# Pseudomonas aeruginosa anr Transcriptional activator protein anr

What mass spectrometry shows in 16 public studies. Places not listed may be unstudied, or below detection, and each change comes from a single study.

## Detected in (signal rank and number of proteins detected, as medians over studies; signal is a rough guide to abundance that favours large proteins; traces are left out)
* cultured cells (Pseudomonas aeruginosa with Pseudomonas phage WCHPA-P1) | no. 590 of 3400 (1 study)
* cultured cells | no. 690 of 2800 (13 studies, middle half 590 to 920)
* cultured cells (Pseudomonas aeruginosa with Pseudomonas phage phiKZ) | no. 800 of 3000 (2 studies, 710 to 890)
* pellicle biofilm | no. 960 of 1800 (1 study)
* intracellular in epithelial cells (Pseudomonas aeruginosa with Homo sapiens) | no. 1700 of 4200 (1 study)

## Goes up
* oxaborole-resistant mutant 5 vs wild type [Pseudomonas aeruginosa cultured in LB medium to early stationary phase]: 2.7-fold (n=4)
* oxaborole-resistant mutant 7 vs wild type [Pseudomonas aeruginosa cultured in LB medium to early stationary phase]: 2.5-fold (n=4)
* oxaborole-resistant mutant 10 vs wild type [Pseudomonas aeruginosa cultured in LB medium to early stationary phase]: 2.8-fold (n=4)
* oxaborole-resistant mutant 11 vs wild type [Pseudomonas aeruginosa cultured in LB medium to early stationary phase]: 3.1-fold (n=4)

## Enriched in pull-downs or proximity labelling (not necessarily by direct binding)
* heme probe IW28 vs DMSO [probe-labelled, biotin-enriched proteins from Pseudomonas aeruginosa PAO1 cells]: 2.4-fold (n=4)